Title: UPP1 (Uridine phosphorylase) in Gallus gallus

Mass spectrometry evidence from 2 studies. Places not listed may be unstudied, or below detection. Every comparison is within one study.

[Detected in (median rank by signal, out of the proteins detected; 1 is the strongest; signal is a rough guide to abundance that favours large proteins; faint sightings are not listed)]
- brain  no. 2700 of 6300 (1 study)

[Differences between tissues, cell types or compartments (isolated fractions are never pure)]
- migrasomes (collagen) vs cell body — Gallus gallus embryo cells — 2.1-fold lower (n=3)
- migrasomes (trypsin) vs cell body — Gallus gallus embryo cells — 2-fold lower (n=2)